Title: Lims2, LIM and senescent cell antigen-like-containing domain protein 2 in Mus musculus

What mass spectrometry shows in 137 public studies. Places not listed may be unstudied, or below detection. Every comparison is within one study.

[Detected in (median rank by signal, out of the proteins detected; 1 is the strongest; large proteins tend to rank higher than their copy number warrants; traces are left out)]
- thoracic aorta — rank 190 of 7900 (1 study)
- aorta — rank 370 of 4400 (3 studies, 280 to 1200)
- glomeruli — rank 640 of 9700 (1 study)
- kidney glomerulus — rank 660 of 8800 (1 study)
- stomach — rank 720 of 8000 (2 studies, 650 to 780)
- aortic root — rank 520 of 2400 (1 study)
- cecum — rank 780 of 4200 (1 study)
- subcutaneous adipose tissue — rank 1100 of 6200 (2 studies, 940 to 1200)
- superior mesenteric artery — rank 660 of 2400 (1 study)
- visceral adipose tissue — rank 1100 of 6300 (2 studies)
- nucleus pulposus — rank 1000 of 4300 (1 study)
- colon (Mus musculus with Citrobacter rodentium) — rank 1200 of 4700 (1 study)
- intestinal crypts — rank 1100 of 4100 (1 study)
- glomerular endothelial cells — rank 1100 of 4000 (1 study)
- glomerulus — rank 1200 of 4200 (3 studies, 390 to 2400)
- podocytes — rank 1100 of 3500 (1 study)
- lung tumor — rank 1600 of 5500 (1 study)
- gonadal white adipocytes — rank 1900 of 7600 (1 study)
- brown adipose tissue — rank 1600 of 4700 (5 studies, 1200 to 2500)
- colon — rank 1300 of 3200 (11 studies, middle half 1100 to 1700)
- quadriceps muscle — rank 1500 of 4000 (1 study)
- lung — rank 1800 of 5800 (15 studies, middle half 1200 to 2200)
- cardiomyocytes — rank 1800 of 5500 (1 study)
- jejunum — rank 2100 of 6700 (2 studies)
- epididymal white adipose tissue — rank 2000 of 5500 (4 studies, 1100 to 2700)
- brain endothelial cells — rank 1800 of 4300 (5 studies, 1300 to 2000)
- peripheral nerve — rank 1600 of 2900 (1 study)
- small intestine — rank 2400 of 6900 (1 study)
- right atrium — rank 2300 of 5500 (2 studies, 1000 to 3500)
- subcutaneous white adipose tissue — rank 2500 of 6900 (2 studies, 2500 to 2600)
- intestine — rank 2700 of 7800 (2 studies, 1600 to 3900)
- heart left ventricle — rank 2100 of 4700 (2 studies, 1600 to 2700)
- left atrium — rank 2400 of 5300 (2 studies, 1400 to 3300)
- right ventricle — rank 2300 of 4900 (3 studies, 1900 to 2400)
- kidney — rank 2800 of 7000 (8 studies, middle half 2100 to 3600)
- heart — rank 2400 of 4600 (10 studies, middle half 2000 to 2600)
- left ventricle — rank 2400 of 4900 (4 studies, 2200 to 2700)
- muscle — rank 2100 of 3500 (1 study)
- cortical astrocytes — rank 2900 of 6500 (1 study)
- liver — rank 2800 of 5800 (33 studies, middle half 2300 to 3700)
- hepatocytes — rank 3200 of 7100 (2 studies, 2500 to 3900)
- circle of Willis — rank 2400 of 4000 (1 study)
- embryonic fibroblasts — rank 3500 of 8300 (4 studies, 2600 to 5300)
- sciatic nerve — rank 3200 of 6400 (5 studies, 910 to 4600)
- mesangial cells — rank 2400 of 3500 (1 study)
- spleen — rank 3700 of 7800 (4 studies, 2900 to 5100)
- testis — rank 4600 of 9500 (2 studies, 3600 to 5500)
- diaphragm — rank 3800 of 6100 (1 study)
- distal colon — rank 3900 of 6000 (1 study)
- liver sinusoidal endothelial cells — rank 4200 of 6500 (1 study)
- striatum — rank 4700 of 7800 (1 study)
- N9 microglia — rank 4200 of 6300 (1 study)
- brain — rank 5300 of 9100 (2 studies, 4500 to 6000)
- dorsal root ganglion — rank 4900 of 7600 (2 studies, 3600 to 6200)
- colon epithelial cells — rank 5200 of 7700 (1 study)
- ovary — rank 5200 of 7900 (1 study)

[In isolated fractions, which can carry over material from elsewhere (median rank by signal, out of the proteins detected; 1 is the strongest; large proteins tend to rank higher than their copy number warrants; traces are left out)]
- heart left ventricle, soluble fraction — rank 1100 of 5500 (1 study)
- brain microvessels, microvascular fragments — rank 1600 of 9100 (1 study)

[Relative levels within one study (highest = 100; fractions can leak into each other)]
- right ventricle 100, left ventricle 79, left atrium 41, right atrium 34
- glomerular endothelial cells 100, podocytes 92, mesangial cells 17
- sciatic nerve 100, dorsal root ganglion 31

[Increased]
- inguinal white adipose tissue of adult male C57BL/6J mice | high-fat diet-induced obesity vs chow-fed control | quantified only in high-fat diet (n=5)
- kidney of C57BL/6J mice | 4 weeks vs 1 week of age | 3.8-fold (n=10)
- kidney of male mice | ischemia-reperfusion injury vs sham, both on methionine-deprived diet | 1.5-fold (n=3)
- liver of C57BL/6J mice | 4 weeks vs 1 week of age | 2.2-fold (n=10)
- spleen of C57BL/6J mice | 4 weeks vs 1 week of age | 2.1-fold (n=10)

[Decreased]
- aorta arch of adult male Ldlr-/- mice | high-fat diet vs normal chow diet | 2.1-fold (n=5)
- aorta segments of adult male Ldlr-/- mice | angiotensin II infusion vs saline | 1.6-fold (n=48)
- decellularized extracellular matrix of colon from mice | DSS colitis day 10 vs healthy | 2.1-fold (n=5)
- medium conditioned for 24 h by gonadal white adipose tissue adipocytes from high-fat-diet-fed mice | medium from Atg7 knockout adipocytes vs medium from wild type adipocytes, both on high-fat diet | 7.4-fold (n=4)
- heart tissue of mice | heterozygous Chchd10 mutant knock-in vs wild type | 1.3-fold (n=4)
- intestinal epithelial cells isolated from the colon of mice | wild-type Citrobacter rodentium infection vs uninfected | 1.8-fold (n=2)
- cytoplasmic fraction of livers from 3-month-old C57BL/6 mice | hepatocyte-specific Atg7 knockout vs control | 3-fold
- lung tissue of mice | bleomycin-induced fibrosis at day 28 vs healthy day 0 | 2.1-fold (n=4)
- lung tissue of mice | bleomycin vs saline, in Vcan heterozygous mice | 1.9-fold (n=3)
- lung of adult C57BL/6J mice | bleomycin (21 days) vs PBS, in wild type | 1.5-fold (n=3)
- superior mesenteric artery of 14-week-old mice | smooth muscle-specific LRP1 knockout vs wild type | 2.4-fold (n=4)

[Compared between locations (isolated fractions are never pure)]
- Mus musculus | isolated brain endothelial cells vs full brain tissue | quantified only in Brain endothelial cells (n=4)
- Mus musculus | GFP-positive interneurons vs GFP-negative cells, both sham | 4.7-fold higher (n=6)
- Mus musculus | distal vs proximal colon epithelium | 1.7-fold higher (n=4)
- Mus musculus | kidney vs brain | 1.7-fold higher (n=2)
- Mus musculus nuclear extract | kidney vs liver, ZT4 | 1.9-fold higher (n=3)
- heart tissue of mice | left atrium vs left ventricle | 1.9-fold lower (n=3)
- Mus musculus | liver vs brain | 1.5-fold higher (n=2)
- Mus musculus nuclear extract | lung vs liver, ZT7 | 2-fold higher (n=3)
- Mus musculus nuclear extract | lung vs liver, ZT10 | 2.7-fold higher (n=3)
- Mus musculus | mesangial cells vs endothelial cells | 5-fold lower (n=5)
- heart tissue of mice | right atrium vs right ventricle | 2.8-fold lower (n=3)